== EO 2-methylene-furan-3-one reductase, Solanum lycopersicum [K4BW79] ==

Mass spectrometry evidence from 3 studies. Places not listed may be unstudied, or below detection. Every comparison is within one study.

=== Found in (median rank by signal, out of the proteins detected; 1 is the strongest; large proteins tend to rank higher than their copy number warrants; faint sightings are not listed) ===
- leaf [no. 26 of 2100 (1 study)]

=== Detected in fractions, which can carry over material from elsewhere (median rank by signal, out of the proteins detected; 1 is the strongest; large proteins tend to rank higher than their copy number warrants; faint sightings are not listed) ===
- xylem sap [no. 140 of 810 (1 study)]
- phloem exudate [no. 270 of 1900 (1 study)]